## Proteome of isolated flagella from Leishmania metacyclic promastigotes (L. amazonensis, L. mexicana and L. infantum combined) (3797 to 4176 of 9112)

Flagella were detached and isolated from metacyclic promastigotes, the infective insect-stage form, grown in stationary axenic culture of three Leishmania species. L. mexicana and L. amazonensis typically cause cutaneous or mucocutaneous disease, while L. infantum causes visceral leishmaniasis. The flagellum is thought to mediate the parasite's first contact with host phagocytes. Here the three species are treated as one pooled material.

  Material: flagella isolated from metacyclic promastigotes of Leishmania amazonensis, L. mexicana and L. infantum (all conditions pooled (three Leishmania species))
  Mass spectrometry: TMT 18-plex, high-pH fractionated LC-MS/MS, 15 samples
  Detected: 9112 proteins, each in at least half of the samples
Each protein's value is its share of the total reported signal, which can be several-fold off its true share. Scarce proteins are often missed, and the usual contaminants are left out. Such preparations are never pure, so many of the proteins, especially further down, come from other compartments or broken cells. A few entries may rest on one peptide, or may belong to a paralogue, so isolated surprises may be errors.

rank	gene	accession	protein_name	abundance (ppm)
3797	LMXM_06_0050	E9AKN3	PUM-HD domain-containing protein	32
3798	LMXM_06_0460	E9AKS5	ATP-NAD kinase-like protein	32
3799	LMXM_34_1860	E9B663	Protein kinase-like protein	32
3800	LINJ_31_1650	A4I6U0	inosine/xanthosine triphosphatase	32
3801	LMXM_34_3080	E9B6I7	glycerol kinase	32
3802	LDHU3_31.3510	A0A6J8FHW7	Hypothetical_protein_conserved	32
3803	LMXM_29_2730	E9B145	Arf3-interacting protein 1 N-terminal domain-containing protein	32
3804	LMXM_22_0980	E9AVT0	Uncharacterized protein	32
3805	LMXM_36_3430	E9ATC2	CRAL-TRIO domain-containing protein	32
3806	LMXM_18_0940	E9ARN1	Nrap protein domain-containing protein	32
3807	LMJF_25_0170	Q4QA79	Cleavage and polyadenylation specificity factor subunit 2	32
3808	LDBPK_332700	A0A3S7X742	Aminopeptidase, putative	32
3809	JIQ42_03974	A0A836L6R8	Protein kinase domain-containing protein	32
3810	LMXM_30_1650	E9B1W5	MYND-type domain-containing protein	32
3811	LMJF_35_3540	E9AFH8	K Homology domain-containing protein	32
3812	LtaPh_3639000	A0A640KVB1	MORN repeat-containing protein 5	32
3813	CGC20_14355	A0A504XRX6	BRCA1 C Terminus (BRCT) domain family protein	32
3814	LINF_280008600	A0A6L0XMD1	FAD synthase	32
3815	LMXM_03_0630	E9AJU6	Uncharacterized protein	32
3816	LMJF_36_5870	Q4Q0H3	Paraflagellar rod component	32
3817	LMXM_29_1830	E9B0V4	Putative splicing factor 3a	31
3818	LMXM_33_4580	E9B5N5	Uncharacterized protein	31
3819	LDBPK_323720	E9BPC2	Roadblock/LC7 domain containing protein, putative	31
3820	LMXM_36_5230	E9ATV7	Uncharacterized protein	31
3821	LMXM_15_0800	E9AQ77	Uncharacterized protein	31
3822	LMXM_33_3500	E9B5D9	RuvB-like helicase	31
3823	LMXM_28_2570	E9B081	Putative splicing factor 3B subunit 1	31
3824	LMXM_18_0870	E9ARM4	Arrestin-like N-terminal domain-containing protein	31
3825	LSCM1_05354	A0A836KNH0	EF-hand domain-containing family member C2	31
3826	LINF_280017700	A0A6L0XI35	Copine_i-like_protein	31
3827	LINF_330033100	A0A6L0XZD3	Ras-like_small_GTPases_-_putative	31
3828	LMXM_36_6350	E9AU71	Uncharacterized protein	31
3829	LMXM_27_2460	E9AZF5	Protein kinase domain-containing protein	31
3830	LMXM_03_0960	E9AJY0	Uncharacterized protein	31
3831	LSCM1_05695	A0A836H9D7	Histone H2A/H2B/H3 domain-containing protein	31
3832	LMXM_36_0540	E9ASH3	Putative ubiquitin-like protein	31
3833	LINF_260028200	A0A6L0XSK3	Nitrilase_-_putative	31
3834	LtaPh_3552700	A0A640KTV8	GTP-binding protein, putative	31
3835	LINJ_04_1220	A4HSB9	Uncharacterized protein	31
3836	LMXM_26_1970	E9AYH7	Putative electon transport protein SCO1/SCO2	31
3837	LMXM_14_0030	E9APJ7	Transmembrane protein	31
3838	CGC20_6460	A0A3Q8IEF6	Hypothetical_protein_conserved	31
3839	LINJ_04_0230	A4HS19	Uncharacterized protein	31
3840	LINF_330030400	A0A6L0XT54	WD_domain_-_G-beta_repeat_-_putative	31
3841	LMXM_32_1930	E9B430	Putative phosphoribosylpyrophosphate synthetase	31
3842	LMXM_19_0720	E9AS24	Chromosome partition protein Smc	31
3843	LINJ_06_0630	A4HSV2	Carbonic anhydrase	31
3844	LDBPK_324030	E9BPF3	Uncharacterized protein	31
3845	LMXM_36_0970	E9ASL7	Uncharacterized protein	31
3846	CGC20_27980	A0A3Q8IJN8	Snf7 family protein	31
3847	LMXM_33_4620	E9B5N9	Cyclic nucleotide-binding domain-containing protein	31
3848	LMXM_32_2030	E9B441	Uncharacterized protein	31
3849	LMXM_31_3640	E9B3E4	Guanine nucleotide-binding protein subunit beta-like protein	31
3850	LINF_130015700	A0A6L0WX96	Hypothetical_protein_-_conserved	31
3851	LIR1	A0A2K9UW63	MFS iron transporter	31
3852	LMXM_25_0670	E9AXE4	Putative epsin	31
3853	LMXM_28_2240	E9B045	Hd phosphohydrolase family protein	31
3854	LDHU3_13.0640	A0A6J8FAB9	Hypothetical_protein_conserved	31
3855	LDHU3_31.1760	A0A6J8FLI6	Hypothetical_protein_conserved	31
3856	LINF_120011500	A0A6L0WUS3	alanine transaminase	31
3857	LSCM1_02968	A0A836HCX0	Uncharacterized protein	31
3858	CGC21_7820	E9BT00	Glyceraldehyde 3-phosphate dehydrogenase, NAD binding domain family protein	31
3859	LINF_100017200	A0A6L0WM27	Nucleoside_phosphorylase-like_protein	31
3860	LMXM_32_2460	E9B485	Uncharacterized protein	31
3861	LMXM_14_1280	E9APX5	Pyrroline-5-carboxylate reductase catalytic N-terminal domain-containing protein	31
3862	LMXM_28_2080	E9B028	Putative mitochondrial DEAD box protein	31
3863	LMXM_07_0190	E9AL29	Serine/threonine-protein phosphatase 2A activator	31
3864	LDBPK_333130	E9BPQ1	Uncharacterized protein	31
3865	LMXM_30_2330	E9B233	Putative 3,2-trans-enoyl-CoA isomerase, mitochondrial	31
3866	LINJ_03_0040	E9AG24	2-aminoethylphosphonate:pyruvateaminotransferas e-like protein	31
3867	CGC21_34000	A0A504XJM8	Biotin-requiring enzyme family protein	31
3868	LMXM_30_0110	E9B1F9	Putative FG-GAP repeat protein	31
3869	LmxM_08_29_1500a_1	E8NHR4	WGS CADB00000000 data, contig 90	31
3870	LINF_260023700	A0A6L0XG04	Hypothetical_protein_-_conserved	31
3871	CGC20_22000	A0A504YAF9	Hypothetical_protein_conserved	31
3872	CGC20_24965	A0A3Q8IEG2	Rab GDP dissociation inhibitor	31
3873	LMXM_36_4290	E9ATL3	PH domain-containing protein	31
3874	LgM4147LRVhigh.21.01000.00580	A0A1E1IVY3	Programmed cell death protein 2 C-terminal domain-containing protein	30
3875	CGC21_13305	A0A3S7XAS3	Hypothetical_protein_conserved	30
3876	LDHU3_21.2640	A0A6J8FDM3	BolA-like_protein_putative/Pfam:PF01722	30
3877	LMXM_17_1450	E9ARB9	Rab-GAP TBC domain-containing protein	30
3878	LMXM_08_29_0170	E9AM62	Protein phosphatase inhibitor 2 (IPP-2)	30
3879	LMXM_36_3380	E9ATB7	Letm1 RBD domain-containing protein	30
3880	LDHU3_19.0080	A0A6J8FCY8	DnaJ_domain_containing_protein_putative/Pfam:PF00 226	30
3881	LMXM_36_5710	E9AU05	Defective in cullin neddylation protein	30
3882	LMXM_28_1320	E9AZV1	4-hydroxybenzoate polyprenyltransferase, mitochondrial	30
3883	LMXM_05_0140	E9AKB8	RNA helicase	30
3884	LgM4147LRVhigh.21.01000.00320	A0A1E1IVW9	methionine--tRNA ligase	30
3885	LPMP_261760	A0A088RTG7	HEAT repeat-containing protein 1	30
3886	LMXM_19_0230	E9ARX4	Complex 1 LYR protein domain-containing protein	30
3887	LINF_080016600	A0A6L0WJ30	Guide_RNA_binding_protein_-_putative	30
3888	LMXM_17_1240	E9AR96	Uncharacterized protein	30
3889	LINF_250017300	A0A6L0XG05	Aldehyde_dehydrogenase_-_mitochondrial_precursor	30
3890	LMXM_24_0260	E9AWL5	Uncharacterized protein	30
3891	LMXM_28_1930	E9B012	Putative zinc transporter	30
3892	CGC20_9875	A0A504Y428	Uncharacterized protein	30
3893	LBRM2904_17.1160	A0A3P3Z2W8	META_domain_containing_protein	30
3894	LMXM_36_3490	E9ATC8	Uncharacterized protein	30
3895	LMXM_13_0810	E9APA5	Uncharacterized protein	30
3896	LMXM_36_2570	E9AT34	Membrane-bound acid phosphatase	30
3897	LMXM_20_1580	E9AUV9	Pentacotripeptide-repeat region of PRORP domain-containing protein	30
3898	LtaPh_3421700	A0A640KSP2	Membrane magnesium transporter	30
3899	LINJ_31_0750	A4I6G6	Uncharacterized protein	30
3900	LMXM_03_0620	E9AJU5	Putative MP99	30
3901	LtaPh_3635000	A0A640KVM3	60S ribosomal protein L29	30
3902	LMXM_28_0440	E9AZK4	Choline/carnitine acyltransferase domain-containing protein	30
3903	CGC20_32050	A0A504Y0U6	Dak1 domain family protein	30
3904	GH5_05664	A0A836LH89	non-specific serine/threonine protein kinase	30
3905	LMXM_29_2570	E9B127	ADF-H domain-containing protein	30
3906	CGC20_24835	A0A504XQD7	Hsp20/alpha crystallin family protein	30
3907	LMXM_17_0160	E9AQZ1	Kinesin motor domain-containing protein	30
3908	LINF_040005200	A0A6L0WJK6	cAMP-specific_phosphodiesterase_-_putative	30
3909	LMXM_29_0930	E9B0M2	DUF4139 domain-containing protein	30
3910	LMXM_34_2940	E9B6H3	tRNA wybutosine-synthesizing protein 4	30
3911	CGC21_17630	A0A504XP25	Beige/BEACH domain family protein	30
3912	LMXM_16_0020	E9AQF8	adenylate kinase	30
3913	LdCL_340035800	A0A3Q8ILA3	Uncharacterized protein	30
3914	LMXM_23_1065	E9AWC4	Swiss Army Knife RNA repair protein HAD domain-containing protein	30
3915	CGC21_3490	A0A504XXP2	Uncharacterized protein	30
3916	CGC21_37320	A0A3Q8IU74	Carboxypeptidase Taq (M32) metallopeptidase family protein	30
3917	LMXM_31_0820	E9B2K6	Cyclin	30
3918	LtaPh_1009581	A0A640KB50	Leishmanolysin	30
3919	LMXM_29_0310	E9B0F5	Peptidylprolyl isomerase	30
3920	LMXM_36_4440	E9ATM8	Uncharacterized protein	30
3921	CGC20_22680	A0A504Y1K4	Insulinase (Peptidase M16) family protein	30
3922	LMXM_08_0270	E9AMA6	Uncharacterized protein	30
3923	LMXM_31_2440	E9B324	Nudix hydrolase domain-containing protein	30
3924	LMXM_14_0490	E9APP3	Amastin-like surface protein-like protein	30
3925	LMXM_36_3410	E9ATC0	Short chain dehydrogenase-like protein	30
3926	A0A5B8YYB2	A0A5B8YYB2	Phosphotransferase	30
3927	LMXM_05_1130	E9AKM0	Uncharacterized protein	30
3928	LMXM_25_1150	E9AXJ4	Alpha-tubulin N-acetyltransferase	30
3929	LINF_200020000	A0A6L0XHA3	Hypothetical_protein_-_conserved	30
3930	LDHU3_08.1560	A0A6J8F6H8	MIX_protein/GeneDB:LmjF.08.1200	30
3931	LMXM_32_2760	E9B4B6	Uncharacterized protein	30
3932	LMXM_12_0380	E9ANW5	PUM-HD domain-containing protein	30
3933	LMXM_25_2200	E9AXV4	Uncharacterized protein	30
3934	LDHU3_33.2400	A0A6J8FKM9	Hypothetical_protein_conserved	29
3935	LINJ_29_0130	A4I450	IQCH-like ATP-grasp domain-containing protein	29
3936	LMXM_32_1160	E9B3V0	Uncharacterized protein	29
3937	LMXM_33_3030	E9B592	Cilia- and flagella-associated protein 418	29
3938	MPK6	Q9GRT9	Putative mitogen-activated protein kinase 6	29
3939	LMXM_22_1590	E9AVZ1	Cleavage/polyadenylation specificity factor A subunit C-terminal domain-containing protein	29
3940	LMXM_31_3810	E9B3F9	Uncharacterized protein	29
3941	LINJ_36_6320	A4IE18	Uncharacterized protein	29
3942	LmxM_11_0660a_1	E8NHE1	WGS CADB00000000 data, contig 103	29
3943	LMXM_34_1190	E9B5Z8	Putative NADH-dependent fumarate reductase	29
3944	LtaPh_2900900	A0A640KMI4	GTP-binding protein-like protein	29
3945	LMXM_34_2800	E9B6F9	AB hydrolase-1 domain-containing protein	29
3946	LSCM1_04366	A0A836KGY5	U-box domain-containing protein	29
3947	CGC20_7265	A0A3S7X357	Amastin surface glycofamily protein	29
3948	LINF_010010100	A0A6L0WKY7	Long-chain-fatty-acid-CoA_ligase_-_putative	29
3949	LINJ_34_3630	A4IAF1	Uncharacterized protein	29
3950	LMXM_25_2150	E9AXU8	BRO1 domain-containing protein	29
3951	LMXM_02_0710	E9AJN3	Putative ATP-dependent Clp protease subunit, heat shock protein 78 (HSP78)	29
3952	LDHU3_35.2630	A0A6J8FQJ3	Hypothetical_protein_conserved	29
3953	LINF_200020900	A0A6L0XHE4	Suppressor_of_G2_allele_of_SKP1_-_putative	29
3954	LINF_250017700	A0A6L0XQX6	Alpha-tubulin N-acetyltransferase	29
3955	LMXM_18_0860	E9ARM3	Uncharacterized protein	29
3956	CGC20_22345	A0A3Q8IL41	Histone H2A	29
3957	LBRM2904_26.0980	A0A3P3Z936	Dynein_heavy_chain	29
3958	CGC21_30570	A0A504XEJ6	Protein kinase domain family protein	29
3959	LtaPh_3616700	A0A640L0B1	Uncharacterized protein	29
3960	LINF_210018200	A0A6L0XN71	40S_ribosomal_protein_S23_-_putative	29
3961	CGC20_23995	D0VWV0	Isochorismatase family protein	29
3962	LINF_080016200	A0A6L0WN94	ribose-phosphate diphosphokinase	29
3963	LINF_060011400	A0A6L0WI38	60S_ribosomal_protein_L23a_-_putative	29
3964	LINF_210026900	A0A6L0XDU1	Cytochrome_c_oxidase_subunit_VI_-_putative	29
3965	LMJF_29_0350	E9ADN6	Uncharacterized protein	29
3966	LINF_280029900	A0A6L0XIA9	Eukaryotic translation initiation factor 3 subunit E	29
3967	LMXM_16_1370	E9AQU8	LSM domain-containing protein	29
3968	LINJ_30_1310	A4I5F6	pyridoxal kinase	29
3969	LINJ_13_0560	A4HVJ5	Putative lectin	29
3970	LINJ_35_1320	A4IB25	Histone H4	29
3971	LtaPh_3330300	A0A640KRM7	GTP-binding protein, putative	29
3972	LMXM_15_0170	E9AQ14	PPM-type phosphatase domain-containing protein	29
3973	LSCM1_05494	A0A836KQ75	ER membrane protein complex subunit 2	29
3974	LMXM_36_1090	E9ASM9	Uncharacterized protein	29
3975	LMXM_27_0910	E9AYZ3	Vacuolar sorting protein 39/Transforming growth factor beta receptor-associated domain-containing protein	29
3976	LtaPh_2108000	A0A640KGX3	Tubulin epsilon and delta complex protein 1 domain-containing protein	29
3977	CGC21_4730	A0A3Q8IBZ4	LSD1 zinc finger containing protein, putative	29
3978	CGC20_11615	A0A504XBG2	E3 ubiquitin-protein ligase listerin	29
3979	LMXM_19_0400	E9ARZ2	Putative synaptobrevin-type transport protein	29
3980	LMXM_36_0350	E9ASF2	IQ calmodulin-binding motif family protein	29
3981	CUR178_05584	A0A836KLR1	Pre-mRNA-splicing factor SYF1	29
3982	LMXM_36_2250	E9AT02	Developmentally regulated GTP-binding protein 1,putative	29
3983	LMJF_17_0780	Q4QED0	ACB domain-containing protein	29
3984	CGC21_32620	A0A3Q8ICF5	ABC transporter transmembrane region family protein	29
3985	LMXM_14_0990	E9APU4	ADP/ATP translocase	29
3986	TAT	A4IDL0	Tyrosine aminotransferase	29
3987	LINJ_07_0420	A4HT44	Homoserine dehydrogenase	29
3988	LMXM_14_0340	E9APM7	Kinase	29
3989	LMXM_36_1590	E9ASS9	SCD domain-containing protein	29
3990	CGC20_4315	A0A504XJX6	Calmodulin-binding family protein	29
3991	LMXM_29_1100	E9B0N9	Putative DREV methyltransferase	29
3992	GH5_06288	A0A836ITV2	Uncharacterized protein	29
3993	CGC20_36665	A0A504WWA7	Nucleolar protein, Nop52 family protein	29
3994	LMXM_10_0940	E9ANA3	Uncharacterized protein	29
3995	CGC20_1700	A0A3Q8IUJ9	Uncharacterized protein	29
3996	LMJF_11_0580	Q4QH22	Putative cytochrome b5	29
3997	LMXM_36_1680	E9ASU0	Uncharacterized protein	29
3998	LINJ_28_2380	A4I3V2	2,3-bisphosphoglycerate-independent phosphoglycerate mutase-like	29
3999	LINF_170013300	A0A6L0X8R2	Hypothetical_protein_-_conserved	29
4000	LMXM_08_29_0530	E9AM26	C2H2-type domain-containing protein	29
4001	LDHU3_31.0500	A0A6J8FHG1	Calpain-like_cysteine_peptidase_putative/GeneDB:L mjF.31.0390	28
4002	LINF_320039600	A0A6L0XM28	50S_ribosome-binding_GTPase/Miro-like_protein /Ras_family_-_putative	28
4003	LMXM_31_0260	E9B2E7	non-specific serine/threonine protein kinase	28
4004	LBRM_20_0090	A4HAC6	Uncharacterized protein	28
4005	LMXM_30_2900	E9B289	Putative nucleoporin (NUP54/57)	28
4006	LMXM_32_0650	E9B3P7	Uncharacterized protein	28
4007	LMXM_26_1500	E9AYC9	Uncharacterized protein	28
4008	LMXM_33_2840	E9B575	Selenocysteine-specific elongation factor,putative	28
4009	LINF_220022300	A0A6L0XPD4	Ser/thr_protein_phosphatase_-_putative	28
4010	LBRM_33_3510	A4HM31	60S ribosomal protein L44	28
4011	LtaPh_2601621	A0A640KII0	60S ribosomal protein L7, putative	28
4012	LINF_350028700	A0A6L0Y1K8	Poly(A)-specific_ribonuclease_PARN_-_putative	28
4013	LMXM_26_0680	E9AY47	ER membrane protein complex subunit 7 beta-sandwich domain-containing protein	28
4014	LMXM_34_3200	E9B6J9	RRM domain-containing protein	28
4015	CGC20_33770	A0A504X617	PTBP1-like RNA recognition motif 2 domain-containing protein	28
4016	LMXM_05_0090	E9AKB3	Nudix hydrolase domain-containing protein	28
4017	LMXM_34_4340	E9B6W4	Uncharacterized protein	28
4018	LMXM_07_0100	E9AL20	Pitrilysin-like metalloprotease (Metallo-peptidase, clan me, family m16c)	28
4019	LMXM_20_0350	E9AUH8	Major facilitator superfamily (MFS) profile domain-containing protein	28
4020	LMXM_17_1020	E9AR74	Glycosyltransferase (GlcNAc)	28
4021	CGC20_14455	A0A504XRZ5	phosphatidylserine decarboxylase	28
4022	LDHU3_01.0160	A0A6J8F1R2	Hypothetical_protein_conserved	28
4023	LMXM_31_0050	E9B2C5	Uncharacterized protein	28
4024	LSCM1_02805	A0A836KG64	Uncharacterized protein	28
4025	LINF_140013900	A0A6L0WZU1	Kinesin_-_putative	28
4026	CGC21_17875	A0A504Y112	nicotinamidase	28
4027	CUR178_01686	A0A836H1W9	AAA+ ATPase domain-containing protein	28
4028	LMXM_12_1270	E9AP27	Arginine N-methyltransferase-like protein	28
4029	CGC20_6425	A0A504X2D0	Rab-GTPase-TBC domain family protein	28
4030	CGC21_37925	E9BQ72	Aminotransferase class I and II family protein	28
4031	CGC21_14535	A0A3Q8IRG9	CHAP domain family protein	28
4032	CGC20_8010	A0A504XDF3	Uncharacterized protein	28
4033	LSCM1_01661	A0A836GMG0	Dynein light chain	28
4034	LdCL_290014000	A0A3Q8IBE4	Guanine deaminase	28
4035	CUR178_02468	A0A836KFU7	Protein kinase domain-containing protein	28
4036	LMXM_31_3260	E9B3A9	Glucosamine-6-phosphate isomerase	28
4037	LMXM_08_0300	E9AMA9	Isochorismatase-like domain-containing protein	28
4038	LMXM_29_1540	E9B0S8	Flavoprotein domain-containing protein	28
4039	LMXM_25_1670	E9AXP8	Putative rev7 (Putative mitotic spindle checkpoint component)	28
4040	LINJ_35_5400	Q25302	Uncharacterized protein	28
4041	LSCM4_04354	A0A836H0D5	Tr-type G domain-containing protein	28
4042	LMXM_08_29_2550	E9ALG9	RNA polymerase-associated protein CTR9	28
4043	LMXM_30_1490	E9B1U9	RNA polymerase II-associated protein 1 C-terminal domain-containing protein	28
4044	LINJ_08_0650	A4HTL2	Uncharacterized protein	28
4045	LMXM_32_1500	E9B3Y6	Ubiquitin-like domain-containing protein	28
4046	LMXM_18_1320	E9ARR6	Uncharacterized protein	28
4047	LMJF_16_1510	Q4QEL4	Uncharacterized protein	28
4048	LMXM_05_0370	E9AKE3	Uncharacterized protein	28
4049	LdCL_230005300	A0A3S7WXD4	Beta propeller protein, putative	28
4050	CGC21_22180	A0A504Y9J9	4-hydroxybenzoate polyprenyltransferase, mitochondrial	28
4051	LINF_300036500	A0A6L0XVZ8	RNA-binding_protein_42_(RNA-binding_motif_protein_42)_-_putative	28
4052	LMXM_18_1420	E9ARS6	Putative pumilio protein	28
4053	LMXM_33_0690	E9B4N8	Flagellar attachment zone protein	28
4054	LMXM_31_0500	E9B2H3	Uncharacterized protein	28
4055	LINJ_14_0350	A4HVX7	Putative threonine synthase	28
4056	LMJF_24_0250	Q4QAV6	ATP-dependent RNA helicase	28
4057	CGC21_15670	A0A504XKC9	Histidine phosphatase (Branch 2) family protein	28
4058	LMXM_31_2840	E9B363	Prefoldin-like protein	28
4059	LMXM_36_1905	E9ASW3	Uncharacterized protein	28
4060	LMXM_18_0120	E9ARE9	ARF-like 2-binding protein	28
4061	CGC20_17710	A0A504XYV2	GAF_domain/TIP41-like_family_putative/Pfam:PF1318 5/Pfam:PF01590/Pfam:PF04176	28
4062	LtaPh_0808600	A0A640KA97	EF-hand domain-containing protein	28
4063	LMXM_09_0240	E9AMM3	ubiquitinyl hydrolase 1	28
4064	LMXM_06_0180	E9AKP6	Kinesin-like protein	28
4065	LINJ_03_0750	A4HRW5	Uncharacterized protein	28
4066	LINJ_26_0790	A4I213	Putative asparagine synthetase a	28
4067	LMJF_22_1350	Q4QBL2	Palmitoyltransferase	28
4068	LtaPh_1903100	A0A640KE04	Calcyphosin	27
4069	LMXM_25_1630	E9AXP3	diacylglycerol O-acyltransferase	27
4070	LMXM_18_0330	E9ARH0	J domain-containing protein	27
4071	LMXM_36_2270	E9AT04	Uncharacterized protein	27
4072	LINJ_09_0720	A4HTY8	Putative prefoldin subunit 2	27
4073	LMJF_31_3150	Q4Q5U0	Cilia- and flagella-associated protein 43	27
4074	CGC21_28135	A0A3S7X2H1	protein-disulfide reductase	27
4075	LMXM_15_0680	E9AQ66	COX assembly mitochondrial protein	27
4076	LMXM_06_0660	E9AKU5	Uncharacterized protein	27
4077	LINJ_13_1240	A4HVR2	Uncharacterized protein	27
4078	LdCL_100015700	A0A3S7WR98	Adenosine/AMP deaminase family protein	27
4079	LMXM_36_1880	E9ASW0	CCAAT-binding factor domain-containing protein	27
4080	LMXM_32_1220	E9B3V6	F-box domain-containing protein	27
4081	CGC20_12980	A0A504WUV1	CS domain-containing protein	27
4082	LMJF_12_0710	Q4QGM2	Uncharacterized protein	27
4083	LMXM_15_1350	E9AQC9	Rab-GAP TBC domain-containing protein	27
4084	LMXM_08_1160	E9AMI6	Thiopurine S-methyltransferase	27
4085	LMXM_28_0070	E9AZG8	Uncharacterized protein	27
4086	LMXM_13_1480	E9APH2	Putative Ran-binding protein 1	27
4087	CGC20_26860	E9BHH8	Eukaryotic translation initiation factor 5A	27
4088	LMXM_25_0715	E9AXE9	Uncharacterized protein	27
4089	LSCM4_06417	A0A836GXB4	EF-hand domain-containing protein	27
4090	CGC20_32710	A0A504XE32	Hypothetical_protein_conserved	27
4091	LMXM_21_0610	E9AV28	ATP-dependent RNA helicase	27
4092	CGC20_15345	A0A3Q8IF81	galactokinase	27
4093	CGC20_10500	A0A504Y4A9	dual-specificity kinase	27
4094	LMXM_28_0290	E9AZJ0	Proteasome assembly chaperone 1	27
4095	LMXM_18_1100	E9ARP7	Uncharacterized protein	27
4096	LMXM_05_0390	E9AKE5	Protein kinase domain-containing protein	27
4097	LMXM_11_0920	E9ANN6	PUB domain-containing protein	27
4098	LMXM_24_1905	E9AX36	Uncharacterized protein	27
4099	LINF_110005600	A0A6L0WUF2	GRIP_domain_containing_protein_-_putative	27
4100	LMXM_21_1310	E9AVB6	Phytanoyl-CoA dioxygenase	27
4101	LMJF_27_0810	E9AD58	Glutaredoxin-like protein	27
4102	LMXM_33_3100	E9B599	Uncharacterized protein	27
4103	CGC20_19285	A0A504XU47	Rab3 GTPase-activating protein regulatory subunit N-terminus family protein	27
4104	LMXM_19_0690	E9AS21	Putative kinesin	27
4105	LMXM_09_0540	E9AMQ5	Uncharacterized protein	27
4106	CGC21_33055	A0A504XG62	Lipase (Class 3) family protein	27
4107	LMXM_19_0620	E9AS14	CYTH domain-containing protein	27
4108	LMXM_25_0990	E9AXH7	Uncharacterized protein	27
4109	LMXM_34_4010	E9B6S9	Protein kinase A catalytic subunit isoform 1	27
4110	LMXM_08_29_2050	E9ALL8	Uncharacterized protein	27
4111	LBRM_27_1960	A4HFV6	NUP-1 protein	27
4112	LMXM_34_4700	E9B6Z9	Putative MCAK-like kinesin	27
4113	LINF_300040500	A0A6L0XW53	non-specific serine/threonine protein kinase	27
4114	LMXM_15_0920	E9AQ91	Protein phosphatase 2A regulatory subunit,putative	27
4115	LMXM_32_2370	E9B476	Nucleoporin	27
4116	LMXM_19_1320	E9AS84	Putative glycerol uptake protein	27
4117	LINJ_36_2140	A4IDH5	Chaperonin HSP60, mitochondrial	27
4118	LMXM_22_1320	E9AVW4	Flagellar attachment zone protein 1 conserved domain-containing protein	27
4119	LMXM_22_0620	E9AVP4	Putative proteasome regulatory ATPase subunit 5	27
4120	CGC20_29415	A0A504X019	Dynein heavy chain and region D6 of dynein motor family protein	27
4121	LMXM_31_2920	E9B372	FG-GAP repeat protein	27
4122	LMXM_11_0380	E9ANI4	DUF2779 domain-containing protein	27
4123	CGC21_36060	A0A504XA45	Variant SH3 domain family protein	27
4124	CGC20_24810	A0A3S7X2R4	ATPase associated with various cellular activities (AAA) family protein	27
4125	LINF_320009700	A0A6L0XL95	Prostaglandin_f_synthase_-_putative	27
4126	CGC21_6740	E9BSB9	Fumarylacetoacetate (FAA) hydrolase family protein	27
4127	LMXM_20_1470	E9AUT6	Uncharacterized protein	27
4128	LMXM_32_2990	E9B4E0	Uncharacterized protein	27
4129	LdCL_100006300	A0A3Q8I7M1	C2 NT-type domain-containing protein	27
4130	LMXM_26_1800	E9AYG0	Methylated-DNA--protein-cysteine methyltransferase	27
4131	LMXM_31_3930	E9B3H1	B30.2/SPRY domain-containing protein	27
4132	LMXM_29_3580	E9B1D2	non-specific serine/threonine protein kinase	27
4133	LMXM_10_0450	E9AN52	Uncharacterized protein	27
4134	LMXM_33_0310	E9B4J9	Pseudouridine synthase I TruA alpha/beta domain-containing protein	27
4135	LMXM_23_0310	E9AW34	tRNA ligase phosphodiesterase domain-containing protein	26
4136	LINJ_20_0130	A4HYK2	Uncharacterized protein	26
4137	CGC21_12660	A0A504XGG5	DnaJ domain family protein	26
4138	LINF_310012500	A0A6L0XWE1	C2_domain_containing_protein_-_putative	26
4139	LMXM_31_0140	E9B2D4	Uncharacterized protein	26
4140	LMXM_28_0230	E9AZI4	Uncharacterized protein	26
4141	LMXM_29_1050	E9B0N4	Mitochondrial carrier protein-like protein	26
4142	LDHU3_11.1260	A0A6J8F9L4	Hypothetical_protein_conserved	26
4143	CGC20_31695	A0A504X8X2	Protein kinase domain family protein	26
4144	LMXM_28_2730	E9B096	Uncharacterized protein	26
4145	LDBPK_320020	E9BNA7	Nuclear_segregation_protein_putative/GeneDB:LmjF. 32.0020	26
4146	LINJ_36_2690	A4ICG2	Uncharacterized protein	26
4147	LMXM_28_1840	E9B003	Probable methylthioribulose-1-phosphate dehydratase	26
4148	LINF_360019100	A0A6L0XWG0	N-acetyltransferase_subunit_Nat1_-_putative	26
4149	LMXM_03_0410	E9AJS4	Major facilitator superfamily (MFS) profile domain-containing protein	26
4150	LMXM_34_4330	E9B6W3	PIH1 domain-containing protein 1	26
4151	LMJF_24_1280	Q4QAK4	Amastin-like surface protein-like protein	26
4152	LINJ_20_1390	A4HYX7	Coatomer subunit beta	26
4153	LMXM_23_0210	E9AW22	Putative ATP-binding cassette protein subfamily C, member 1	26
4154	CGC20_31850	A0A504XAR2	NUDIX domain family protein	26
4155	LMXM_32_0420	E9B3M0	Archaic translocase of outer membrane 11 kDa subunit	26
4156	LMXM_26_1600	E9AYD9	U-box domain-containing protein	26
4157	LINJ_34_0240	A4I9J2	Uncharacterized protein	26
4158	CGC20_15625	A0A504XGZ0	Uncharacterized protein	26
4159	LMXM_22_0670	E9AVP9	Prefoldin 5-like protein	26
4160	LMXM_14_0685	E9APR4	Elongation of fatty acids protein	26
4161	LMXM_06_0870	E9AKW5	Arginine N-methyltransferase, type III	26
4162	LMJF_10_0590	Q4QHF6	Uncharacterized protein	26
4163	LMXM_36_5220	E9ATV6	MRH domain-containing protein	26
4164	LINF_340031900	A0A6L0XQL8	AP-3 complex subunit mu	26
4165	LMXM_33_1040	E9B4S6	Putative uracil phosphoribosyltransferase	26
4166	LMJF_16_1150	Q4QEQ2	Paraflagellar rod protein	26
4167	LMXM_28_2110	E9B032	Cullin family profile domain-containing protein	26
4168	LMXM_08_0310	E9AMB0	Isochorismatase-like domain-containing protein	26
4169	LMXM_26_2230	E9AYK3	Putative GDP-mannose 4,6 dehydratase	26
4170	LMXM_34_0300	E9B5R8	FAM13A-like domain-containing protein	26
4171	LMXM_36_4860	E9ATS0	Uncharacterized protein	26
4172	LMXM_15_0770	E9AQ75	non-specific serine/threonine protein kinase	26
4173	orf1	F0V653	Uncharacterized protein orf1	26
4174	LINF_200012200	A0A6L0XLV0	Hypothetical_protein_-_conserved	26
4175	CUR178_04054	A0A836KF55	3,2-trans-enoyl-CoA isomerase, mitochondrial-like protein	26
4176	LMXM_12_0867	E9AP06	Uncharacterized protein	26